**Caenorhabditis elegans Lipase_GDSL domain-containing protein (CELE_R07B7.8)**

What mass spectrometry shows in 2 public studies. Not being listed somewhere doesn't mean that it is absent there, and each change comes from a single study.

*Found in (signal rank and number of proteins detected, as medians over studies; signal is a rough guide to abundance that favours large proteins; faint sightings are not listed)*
• young adult; rank 3200 of 4900 (1 study)

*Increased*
• whole adult Caenorhabditis elegans worms fed E. coli HT115 | adult day 12 vs adult day 2, both control RNAi | 1.9x (n=5)

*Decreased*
• whole adult Caenorhabditis elegans worms fed E. coli HT115 | tif-1A RNAi vs control RNAi at adult day 12 | 1.8x (n=5)